**DG 41:1**

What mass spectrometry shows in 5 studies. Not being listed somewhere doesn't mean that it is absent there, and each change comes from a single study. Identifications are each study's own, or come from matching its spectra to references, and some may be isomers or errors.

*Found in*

* sciatic nerve (Mus musculus)  2 studies
* Huh7 cells (Homo sapiens)  1 study
* Huh-7 Lok cells (Homo sapiens)  1 study
* blood plasma (Homo sapiens)  1 study
* dorsal root ganglion (Mus musculus)  1 study
* blood plasma (Mus musculus)  1 study
* blood serum (Rattus norvegicus)  1 study

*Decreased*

* high-fat diet vs control diet, at 16 weeks — blood plasma of male C57BL/6 mice — 1.7-fold (n=10)
* high-fat diet vs control diet, at 24 weeks — dorsal root ganglia of male C57BL/6 mice — 1.7-fold (n=10)